**Chlorocebus sabaeus SH3 domain containing kinase binding protein 1 (SH3KBP1)**

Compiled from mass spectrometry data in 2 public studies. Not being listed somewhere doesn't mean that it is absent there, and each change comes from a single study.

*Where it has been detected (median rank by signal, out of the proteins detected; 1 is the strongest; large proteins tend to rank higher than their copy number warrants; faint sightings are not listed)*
• Vero E6 cells (Chlorocebus sabaeus with Severe acute respiratory syndrome coronavirus 2)  no. 2200 of 6100 (1 study)
• Vero E6 cells  no. 2400 of 6100 (1 study)
• COS-7 cells  no. 2800 of 7900 (1 study)